Danio rerio wdfy1 (WD repeat and FYVE domain-containing 1)

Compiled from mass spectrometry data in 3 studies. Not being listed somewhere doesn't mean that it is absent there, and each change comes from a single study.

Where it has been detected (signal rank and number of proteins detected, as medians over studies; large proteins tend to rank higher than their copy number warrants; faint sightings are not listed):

• atrium; rank 3400 of 5300 (1 study)
• larval trunk; rank 3900 of 5700 (1 study)

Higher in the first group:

• day 14 (stationary phase) vs day 8 (exponential phase), in zebrafish PAC2 embryonic cell line cultured cells: 1.6× (n=4)
• day 28 (late stationary phase) vs day 4 (early exponential phase), in zebrafish PAC2 embryonic cell line cultured cells: 1.8× (n=3)
• day 18 (early stationary phase) vs day 7 (mid-exponential phase), in zebrafish PAC2 embryonic cell line cultured cells: 1.7× (n=3)